Title: ribose-phosphate diphosphokinase (PRPS2) in Sus scrofa

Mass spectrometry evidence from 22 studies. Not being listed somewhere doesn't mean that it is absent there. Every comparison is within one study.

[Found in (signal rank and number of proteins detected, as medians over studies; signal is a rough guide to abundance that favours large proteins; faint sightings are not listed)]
- pancreatic ductal organoids — rank 1000 of 8300 (1 study)
- lung lower lobe — rank 760 of 3200 (1 study)
- lung upper lobe — rank 730 of 2900 (1 study)
- pancreas — rank 1200 of 6500 (2 studies, 800 to 1600)
- liver — rank 940 of 3700 (2 studies, 780 to 1100)
- oocytes — rank 690 of 1700 (1 study)
- peripheral blood mononuclear cells — rank 1000 of 2800 (1 study)
- lung — rank 1000 of 2800 (2 studies, 550 to 1500)
- jejunum (Sus scrofa domesticus with Porcine epidemic diarrhea virus) — rank 700 of 1300 (1 study)
- lung — rank 1300 of 4200 (2 studies, 920 to 1700)
- jejunum — rank 800 of 1300 (1 study)
- breast — rank 1100 of 2200 (1 study)
- artery — rank 1200 of 2100 (1 study)
- stomach pylorus — rank 1500 of 3000 (1 study)
- IPEC-J2 cells — rank 1300 of 2000 (1 study)
- kidney — rank 1700 of 3300 (1 study)
- stomach fundus — rank 1500 of 2400 (1 study)
- airway leukocytes — rank 1600 of 2400 (1 study)
- caudate nucleus — rank 2400 of 5100 (1 study)
- distal colon — rank 2000 of 3200 (1 study)
- proximal colon — rank 2100 of 3500 (1 study)
- ileum — rank 2100 of 3300 (1 study)
- duodenum — rank 2300 of 3500 (1 study)
- endometrium — rank 2800 of 5100 (1 study)
- cerebral cortex — rank 2800 of 4600 (1 study)
- left ventricle — rank 3000 of 5000 (1 study)
- right atrium — rank 3400 of 5200 (1 study)
- longissimus dorsi muscle — rank 3400 of 5100 (1 study)
- left atrium — rank 3600 of 5200 (1 study)

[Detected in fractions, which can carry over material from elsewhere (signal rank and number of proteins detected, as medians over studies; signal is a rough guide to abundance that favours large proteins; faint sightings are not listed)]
- liver, microsomes — rank 290 of 1600 (1 study)

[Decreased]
- 6 months vs 0 months old, small-body Lijiang pigs — longissimus dorsi muscle of small-body Lijiang pigs — 1.6-fold (n=3)